E1 ubiquitin-activating enzyme (LOC103694557), Rattus norvegicus

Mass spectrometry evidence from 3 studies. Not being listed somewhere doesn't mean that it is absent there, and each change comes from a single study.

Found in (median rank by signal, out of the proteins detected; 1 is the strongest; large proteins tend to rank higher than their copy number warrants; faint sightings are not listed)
- NR8383 cells	rank 390 of 6000 (1 study)
- testis	rank 780 of 4400 (2 studies, 440 to 1100)

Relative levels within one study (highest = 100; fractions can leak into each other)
- testis 100

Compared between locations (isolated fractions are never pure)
- Rattus norvegicus; testis vs kidney: quantified only in testis (n=4)